Schizosaccharomyces pombe Uncharacterized oxidoreductase C1739.08c (SPCC1739.08c)

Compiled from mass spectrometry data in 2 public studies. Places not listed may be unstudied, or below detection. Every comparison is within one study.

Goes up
• Schizosaccharomyces pombe whole-cell lysates | phosphate-free medium for 4 h vs before starvation | 12x
• Schizosaccharomyces pombe whole-cell lysates | phosphate-free medium for 8 h vs before starvation | 15x
• Schizosaccharomyces pombe whole-cell lysates | phosphate-free medium for 12 h vs before starvation | 14x
• Schizosaccharomyces pombe whole-cell lysates | phosphate-free medium for 24 h vs before starvation | 11x
• culture medium of Schizosaccharomyces pombe cells grown in defined synthetic medium for 12 h | phosphate starvation for 12 h vs phosphate-replete medium | 3.1x (n=3)